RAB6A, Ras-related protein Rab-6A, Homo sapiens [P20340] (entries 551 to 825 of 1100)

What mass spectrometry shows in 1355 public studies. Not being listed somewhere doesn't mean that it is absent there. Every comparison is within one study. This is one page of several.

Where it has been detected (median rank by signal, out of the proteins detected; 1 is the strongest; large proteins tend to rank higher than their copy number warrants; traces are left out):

* urine: no. 730 of 1900 (2 studies, 650 to 810)
* LUHMES cells: no. 1200 of 4700 (2 studies, 810 to 1500)
* BLM cells: no. 1500 of 7700 (1 study)
* MM6 cells: no. 1300 of 5900 (1 study)
* left ventricle: no. 1200 of 5000 (5 studies, 830 to 2100)
* astrocytes (Homo sapiens with Severe acute respiratory syndrome coronavirus 2): no. 1300 of 5600 (1 study)
* BJ-5ta cells: no. 1400 of 6400 (1 study)
* NLF cells: no. 1000 of 3600 (1 study)
* acute myeloid leukemia cells: no. 1100 of 4300 (1 study)
* H9 embryonic stem cells: no. 1200 of 4600 (1 study)
* SK-BR-3 cells: no. 1300 of 5600 (3 studies, 170 to 1800)
* NIH:OVCAR-3 cells: no. 1200 of 4900 (1 study)
* carotid atherosclerotic plaque: no. 700 of 1600 (1 study)
* carotid artery: no. 810 of 2200 (1 study)
* SUM159PT cells: no. 1400 of 6000 (4 studies, 720 to 1800)
* SCaBER cells: no. 1300 of 5400 (1 study)
* RKO cells: no. 1300 of 5600 (8 studies, middle half 1100 to 1500)
* HEK293A cells: no. 1200 of 4400 (1 study)
* A549 cells (Homo sapiens with Severe acute respiratory syndrome coronavirus 2): no. 1200 of 4500 (3 studies, 480 to 2100)
* A549-ACE2 cells: no. 1300 of 5700 (3 studies, 430 to 1800)
* SKM-1 cells: no. 1400 of 6000 (1 study)
* gastric tumor tissue: no. 680 of 1500 (1 study)
* SK-MEL-147 cells: no. 1600 of 8000 (1 study)
* endometrial organoids: no. 580 of 1100 (1 study)
* placenta barrier model: no. 1500 of 7000 (1 study)
* infrarenal aorta: no. 860 of 2300 (1 study)
* DU145 cells: no. 1400 of 6200 (2 studies, 480 to 2300)
* interventricular septum: no. 1300 of 5400 (1 study)
* UT-7 cells: no. 1400 of 5900 (1 study)
* MO3.13 cells: no. 890 of 2400 (2 studies, 580 to 1200)
* 92-1 cells: no. 980 of 2900 (1 study)
* HGEK-16 gingival keratinocytes (Homo sapiens with Aggregatibacter aphrophilus): no. 1000 of 3300 (1 study)
* H292 cells: no. 740 of 1700 (1 study)
* MOLT-4 cells: no. 1300 of 5600 (2 studies, 770 to 1900)
* Mono-Mac-6 cells: no. 1400 of 6000 (1 study)
* A2780 cells: no. 1400 of 6100 (4 studies, 1300 to 2500)
* A549-ACE2 cells (Homo sapiens with Severe acute respiratory syndrome coronavirus 2): no. 1400 of 5700 (3 studies, 500 to 1800)
* thyroid: no. 820 of 2100 (2 studies, 580 to 1100)
* A549 cells (Homo sapiens with Human adenovirus C serotype 5): no. 1400 of 5600 (1 study)
* UPMD2 cells: no. 1000 of 3200 (1 study)
* K562 cells: no. 1400 of 5900 (22 studies, middle half 680 to 1900)
* naive pluripotent stem cells: no. 1200 of 4300 (1 study)
* stem cell-derived islets: no. 1200 of 4700 (1 study)
* RS4;11 cells: no. 1400 of 5800 (1 study)
* tumor: no. 1400 of 6200 (1 study)
* OCI-AML5 cells: no. 1400 of 5900 (1 study)
* SIG-M5 cells: no. 1400 of 5800 (1 study)
* Hs68 cells: no. 630 of 1200 (1 study)
* HEK293T cells (Homo sapiens with Severe acute respiratory syndrome coronavirus 2): no. 1300 of 5200 (1 study)
* MOLM-13 cells: no. 1400 of 5800 (3 studies, 180 to 2600)
* chronic lymphocytic leukemia cells: no. 1100 of 3800 (3 studies, 800 to 1500)
* NCI-H1568 cells: no. 1600 of 7200 (1 study)
* hippocampus: no. 1200 of 4100 (4 studies, 220 to 1600)
* subcutaneous adipose tissue: no. 1200 of 3900 (3 studies, 720 to 1300)
* ML-2 cells: no. 1400 of 5800 (1 study)
* SW1990 cells: no. 1600 of 7000 (1 study)
* HGEK-16 gingival keratinocytes (Homo sapiens with Aggregatibacter actinomycetemcomitans): no. 1100 of 3300 (1 study)
* bile duct: no. 1300 of 4600 (1 study)
* B cells: no. 1000 of 2900 (3 studies, 950 to 3000)
* ACH-3P cells: no. 960 of 2600 (1 study)
* uterosacral ligament: no. 560 of 870 (1 study)
* PL-21 cells: no. 1400 of 5700 (1 study)
* coronary artery endothelial cells: no. 1200 of 3900 (2 studies, 670 to 1700)
* Tig120 fibroblasts: no. 1100 of 3500 (1 study)
* embryonic stem cells: no. 1600 of 7100 (6 studies, 480 to 3400)
* perirhinal cortex: no. 1400 of 4900 (1 study)
* pancreatic duct-like organoids: no. 1400 of 5200 (2 studies, 980 to 1800)
* HGEK-16 gingival keratinocytes: no. 1100 of 3100 (1 study)
* SUIT-2.028 cells: no. 810 of 1700 (1 study)
* regulatory T cells: no. 1100 of 3100 (1 study)
* myospheres: no. 970 of 2500 (1 study)
* medulloblastoma: no. 1700 of 7700 (2 studies, 1500 to 1900)
* T cells: no. 1200 of 3500 (6 studies, 130 to 1500)
* adipocytes: no. 1200 of 3700 (2 studies, 680 to 1700)
* iPSC-derived podocytes: no. 1100 of 3400 (1 study)
* SK-MEL-28 cells: no. 1600 of 7000 (2 studies, 650 to 2600)
* cancer-associated fibroblasts: no. 1600 of 6700 (2 studies, 860 to 2400)
* LNCaP-abl cells: no. 850 of 1900 (1 study)
* HCT-15 cells: no. 1500 of 5900 (2 studies, 920 to 2100)
* LNCaP cells: no. 1500 of 6000 (7 studies, 530 to 3400)
* UM-UC-3 cells: no. 1400 of 5200 (1 study)
* intestinal epithelial cell monolayers: no. 1500 of 5500 (1 study)
* skeletal muscle: no. 1100 of 3000 (7 studies, 510 to 1600)
* HBLAK cells: no. 990 of 2400 (1 study)
* motor cortex: no. 1100 of 3000 (1 study)
* right atrium: no. 1500 of 5200 (2 studies, 1000 to 1900)
* glioblastoma stem cells: no. 1100 of 2900 (2 studies, 340 to 1900)
* KG-1 cells: no. 1600 of 6000 (1 study)
* SD-1 cells: no. 1500 of 5700 (1 study)
* MCF7-TR cells: no. 730 of 1300 (1 study)
* CHLA-266 cells: no. 1100 of 2700 (1 study)
* spleen: no. 1200 of 3200 (1 study)
* MM.1S cells: no. 1500 of 5400 (7 studies, 440 to 2500)
* entorhinal cortex: no. 1500 of 4800 (1 study)
* blastocyst: no. 1600 of 5800 (1 study)
* neural progenitor cells: no. 1300 of 4000 (6 studies, 520 to 2000)
* sonicate fluid: no. 1100 of 2700 (1 study)
* tubulointerstitium: no. 750 of 1300 (1 study)
* trigeminal ganglion: no. 1000 of 2300 (1 study)
* skin dermal-epidermal junction: no. 640 of 920 (1 study)
* PLB-985 cells: no. 1600 of 5900 (1 study)
* amygdala: no. 870 of 1700 (1 study)
* conventional CD4+ T cells: no. 1200 of 3000 (1 study)
* OCI-AML2 cells: no. 1700 of 6100 (1 study)
* HMy2.C1R cells: no. 1900 of 7700 (1 study)
* ES-2 cells: no. 1500 of 4800 (1 study)
* NB4 cells: no. 1700 of 6000 (1 study)
* U937 cells: no. 1600 of 5800 (5 studies, 1500 to 2800)
* skeletal muscle fibers: no. 1100 of 2400 (5 studies, 880 to 1300)
* soleus muscle: no. 1500 of 4700 (2 studies, 1100 to 1900)
* BeWo b30 cells: no. 1400 of 4000 (1 study)
* muscle-tendon tissue: no. 1200 of 3000 (1 study)
* Huh7 cells (Homo sapiens with Severe acute respiratory syndrome coronavirus 2): no. 1700 of 5900 (2 studies, 1100 to 2300)
* EOL-1 cells: no. 1700 of 5900 (1 study)
* pancreatic stellate cells: no. 1100 of 2800 (2 studies, 740 to 1500)
* medulloblastoma tumor: no. 2000 of 8300 (1 study)
* iris: no. 1100 of 2800 (1 study)
* UPMM3 cells: no. 1200 of 3200 (1 study)
* Expi293F cells: no. 1300 of 3400 (1 study)
* MUTZ-3 cells: no. 1400 of 4200 (1 study)
* fibroblasts (Homo sapiens with Human betaherpesvirus 5): no. 1800 of 6900 (1 study)
* OCI-Ly1 cells: no. 2000 of 7900 (1 study)
* SaOS-2 cells: no. 1600 of 5400 (2 studies, 1500 to 1800)
* HPNE cells: no. 1600 of 4900 (1 study)
* U1 cells (Homo sapiens with Human immunodeficiency virus 1): no. 1800 of 6400 (1 study)
* HFFF-TERT fibroblasts (Homo sapiens with Human betaherpesvirus 5): no. 1900 of 7000 (2 studies, 1500 to 2300)
* double-positive cells: no. 1700 of 5800 (1 study)
* cortical plate: no. 1200 of 2600 (1 study)
* pancreatic β-like cell spheroids: no. 1100 of 2400 (1 study)
* lung microvascular endothelial cells: no. 1600 of 4600 (1 study)
* monocytes: no. 1300 of 3100 (2 studies, 760 to 1800)
* neurons: no. 1800 of 5800 (1 study)
* myocardium: no. 1200 of 2800 (1 study)
* SNU-C5 cells (Homo sapiens with Escherichia coli): no. 2200 of 9100 (1 study)
* HFFF-TERT fibroblasts (Homo sapiens with human cytomegalovirus): no. 1800 of 5800 (1 study)
* HD-MB03 cells: no. 1500 of 4300 (2 studies, 1200 to 1800)
* iPSC-derived neuronal cells: no. 2100 of 7600 (1 study)
* HGEK-16 gingival keratinocytes (Homo sapiens with Aggregatibacter aphrophilus with Aggregatibacter actinomycetemcomitans): no. 1400 of 3300 (1 study)
* mural thrombus: no. 990 of 1700 (1 study)
* MD55A3 cells: no. 2100 of 7700 (1 study)
* pericytes: no. 1900 of 6500 (1 study)
* iPS cells: no. 1400 of 3400 (5 studies, 730 to 1700)
* 293T cells: no. 1800 of 5400 (2 studies, 650 to 2900)
* trophoblast stem cells: no. 1600 of 4400 (1 study)
* SNU-C5 cells: no. 2200 of 8000 (1 study)
* NB1 cells: no. 2200 of 8300 (2 studies, 1300 to 3100)
* uterine fluid: no. 1200 of 2400 (1 study)
* Patu-T cells: no. 1300 of 2800 (1 study)
* MDA-MB-231-LM2 cells: no. 1800 of 5600 (1 study)
* HEL cells: no. 1800 of 5500 (1 study)
* bone marrow mesenchymal stem cells: no. 1800 of 5500 (2 studies, 1000 to 2600)
* ventricular zone: no. 1200 of 2600 (1 study)
* SW1710 cells: no. 1200 of 2500 (1 study)
* vertebra: no. 1900 of 5700 (1 study)
* mesangial cells: no. 2100 of 6800 (1 study)
* JJN-3 cells: no. 2300 of 8400 (1 study)
* SF188 cells: no. 1400 of 2800 (1 study)
* RD cells (Homo sapiens with Enterovirus A71): no. 1300 of 2600 (1 study)
* Burkitt lymphoma tumor: no. 1800 of 4900 (1 study)
* Hep3B2.1-7 cells: no. 2100 of 6600 (1 study)
* NCI-H929 cells: no. 2400 of 8500 (1 study)
* gastric tumor stroma: no. 1000 of 1500 (1 study)
* SGBS preadipocytes: no. 1300 of 2600 (1 study)
* dorsolateral prefrontal cortex: no. 1400 of 2800 (1 study)
* CA1 region of hippocampus: no. 1900 of 5300 (1 study)
* tear fluid: no. 1500 of 3000 (3 studies, 440 to 2100)
* metastatic pancreatic ductal adenocarcinoma tumor: no. 2200 of 7000 (1 study)
* NBL-S cells: no. 1700 of 3900 (1 study)
* stem cell-derived cardiomyocyte aggregates: no. 1700 of 4000 (1 study)
* pancreatic stroma: no. 1200 of 2000 (1 study)
* skull: no. 2000 of 5100 (1 study)
* HaCaT cells (Homo sapiens with Human alphaherpesvirus 1): no. 2200 of 6600 (1 study)
* internal thoracic artery endothelial cells: no. 1500 of 3000 (1 study)
* epidermis of skin equivalent: no. 1700 of 3700 (1 study)
* SeAx cells: no. 1600 of 3500 (1 study)
* pericytes (Homo sapiens with Human immunodeficiency virus 1 with Severe acute respiratory syndrome coronavirus 2): no. 2300 of 6500 (1 study)
* gastric tumor tissue immune cells: no. 1100 of 1600 (1 study)
* cancer cell lines: no. 2300 of 6900 (2 studies, 2200 to 2500)
* cultured breast cell line: no. 2400 of 6900 (1 study)
* D283 Med cells: no. 2800 of 9600 (1 study)
* DAOY cells: no. 2200 of 5900 (2 studies, 940 to 3500)
* imBMEP-A cells: no. 1700 of 3500 (1 study)
* pericytes (Homo sapiens with Severe acute respiratory syndrome coronavirus 2): no. 2300 of 6500 (1 study)
* WM-266-4 cells: no. 1400 of 2500 (1 study)
* urothelial tumor cells: no. 1800 of 3700 (1 study)
* MCF7 and T47D cells: no. 2500 of 7400 (1 study)
* osteoblasts: no. 2500 of 7100 (1 study)
* HCCLM3 cells: no. 2300 of 5800 (1 study)
* Huh7 cells (Homo sapiens with SARS coronavirus): no. 2500 of 6500 (1 study)
* TIG-3 cells: no. 2500 of 6700 (1 study)
* pleura: no. 2300 of 5500 (1 study)
* THP-1 cells (Homo sapiens with Mycobacterium marinum): no. 1700 of 3100 (1 study)
* dental plaque (microbial community with Homo sapiens): no. 1600 of 2500 (1 study)
* HFFF-TERT fibroblasts (Homo sapiens with Vaccinia virus): no. 2600 of 6900 (2 studies, 1600 to 3600)
* nasal mucosa: no. 2000 of 4000 (1 study)
* Kasumi-1 cells: no. 2100 of 4500 (3 studies, 1600 to 2500)
* 293T cells (Homo sapiens with Severe acute respiratory syndrome coronavirus 2): no. 2800 of 7600 (1 study)
* OCI cells: no. 1700 of 2600 (1 study)
* SNU-423 cells: no. 2600 of 6600 (1 study)
* HFFF-TERT fibroblasts: no. 2700 of 6900 (2 studies, 1800 to 3600)
* glioma stem cells: no. 3100 of 8500 (2 studies, 1000 to 5100)
* HFF cells infected with parasites (Toxoplasma gondii with Homo sapiens): no. 2100 of 4000 (1 study)
* cartilage chondrocytes: no. 1900 of 3100 (1 study)
* pelvis: no. 2500 of 5400 (1 study)
* brainstem organoids: no. 1900 of 3000 (1 study)
* HK-2 cells (Homo sapiens with Severe acute respiratory syndrome coronavirus 2): no. 2300 of 4300 (1 study)
* RC-K8 cells: no. 3000 of 7800 (1 study)
* osteosarcoma cells: no. 2900 of 7100 (1 study)
* CD4+CCR6+ T cells: no. 2500 of 5000 (1 study)
* AMO-1 cells: no. 2600 of 5300 (1 study)
* LM2 cells: no. 3100 of 7400 (1 study)
* SCC13 cells: no. 2400 of 4400 (1 study)
* C-28/I2 cells: no. 2300 of 3800 (1 study)
* Huh7 cells (Homo sapiens with MERS coronavirus): no. 3100 of 6900 (1 study)
* 1321N1 cells: no. 4100 of 11000 (1 study)
* iPSC-derived neural cells: no. 3700 of 8300 (1 study)
* giant cell tumor of bone cells: no. 3400 of 7000 (1 study)
* urothelial cells: no. 3600 of 7500 (1 study)
* ovarian clear cell carcinoma cells: no. 3300 of 6100 (1 study)
* urothelial tumoroids: no. 2600 of 3800 (1 study)
* urothelial cells (Homo sapiens with BK polyomavirus): no. 3700 of 7500 (1 study)
* synovial membrane: no. 4000 of 7000 (1 study)
* renal proximal tubular epithelial cells: no. 4200 of 7500 (1 study)
* renal proximal tubular epithelial cells (Homo sapiens with BK polyomavirus): no. 4200 of 7500 (1 study)
* K029A cells: no. 4000 of 6600 (1 study)
* THP-1 macrophages (Homo sapiens with Vaccinia virus): no. 4400 of 7200 (1 study)
* 1BR3-hTERT cells: no. 4700 of 7400 (1 study)

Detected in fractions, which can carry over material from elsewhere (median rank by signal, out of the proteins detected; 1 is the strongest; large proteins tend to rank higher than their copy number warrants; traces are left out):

* ARPE-19 cells, late endosomes: no. 16 of 2400 (1 study)
* A549 cells, late endosomes (Homo sapiens with Influenza A virus): no. 37 of 7200 (1 study)
* SK-N-BE(2)-C cells, plasma membrane: no. 32 of 4900 (1 study)
* SHEP21N cells, membranes: no. 32 of 3200 (1 study)
* A549 cells, early endosomes (Homo sapiens with Influenza A virus): no. 56 of 7400 (1 study)
* ARPE-19 cells, early endosomes: no. 37 of 2600 (1 study)
* THP-1 macrophages, lipid droplets: no. 33 of 1600 (1 study)
* NBL-S cells, plasma membrane: no. 58 of 4800 (1 study)
* SH-SY5Y cells, plasma membrane: no. 68 of 4600 (1 study)
* 16HBE14o- cells, microvesicles: no. 64 of 3800 (1 study)
* IMR-5 cells, plasma membrane: no. 70 of 4500 (1 study)
* NB-EBC1 cells, plasma membrane: no. 79 of 5000 (1 study)
* virions (Zaire ebolavirus with Homo sapiens): no. 69 of 3300 (1 study)
* 16HBE14o- cells, microvesicles (Homo sapiens with Mycobacteroides abscessus): no. 84 of 4500 (1 study)
* NLF cells, plasma membrane: no. 85 of 4300 (1 study)
* lens, urea-insoluble fraction: no. 30 of 400 (1 study)
* neuroblastoma xenograft, plasma membrane: no. 110 of 4300 (1 study)
* induced pluripotent stem cells, mitochondria-enriched membranes: no. 96 of 3300 (1 study)
* HEK293 cells, nucleoplasm: no. 110 of 4000 (1 study)
* lung adenocarcinoma cell lines, membranes: no. 81 of 2200 (1 study)
* HEK293T cells, SEC61b-positive ER membrane vesicles: no. 72 of 1700 (1 study)
* SUM159PT cells, lipid droplets: no. 44 of 620 (1 study)
* P493-6 cells, membranes: no. 93 of 2700 (1 study)
* myoblasts, membranes: no. 100 of 3000 (1 study)
* Jurkat cells, extracellular vesicles: no. 120 of 4100 (2 studies, 100 to 140)
* C91/PL cells, virions (Homo sapiens with Human T-lymphotropic virus 1): no. 88 of 2100 (1 study)
* HEK293T cells, REEP5-positive ER membrane vesicles: no. 120 of 3700 (1 study)
* trophectoderm stem cells, nanovesicles: no. 98 of 2100 (1 study)
* HAP1 cells, mitochondria: no. 110 of 2700 (1 study)
* MRC-5 cells, membranes: no. 93 of 1800 (2 studies)
* rhabdomyosarcoma cells, membranes: no. 150 of 4500 (1 study)
* Kelly cells, plasma membrane: no. 130 of 3400 (1 study)
* Jurkat cells, SMA-resistant membranes: no. 91 of 1500 (1 study)
* BEAS-2B cells, cytoplasm: no. 150 of 3800 (1 study)
* HEK293 cells, exported nanoparticle-condensate complexes: no. 130 of 2500 (1 study)
* SH-SY5Y cells, extracellular neuromelanin-like granules: no. 110 of 1900 (1 study)
* MCF7 cells, membrane and organelle fraction: no. 120 of 1800 (1 study)
* K562 cells, mitochondria insoluble fraction: no. 150 of 2700 (1 study)
* NGP cells, plasma membrane: no. 220 of 5500 (1 study)
* OMM2.5 cells, extracellular vesicles: no. 120 of 1600 (1 study)
* LAPC-4 cells, extracellular vesicles: no. 250 of 5600 (1 study)
* fibroblasts, mitochondria-enriched membranes: no. 190 of 3100 (1 study)
* ARPE-19 cells, extracellular vesicles: no. 140 of 1700 (1 study)
* U2OS cells, mitochondria-enriched membranes: no. 220 of 3900 (1 study)
* MDA-MB-231 cells, membranes: no. 240 of 4300 (1 study)
* U2OS cells, mitochondrial membranes: no. 240 of 3600 (1 study)
* fetal cortex cerebroids, insoluble extracellular matrix fraction: no. 200 of 2500 (1 study)
* substantia nigra, neuromelanin granules: no. 180 of 1800 (1 study)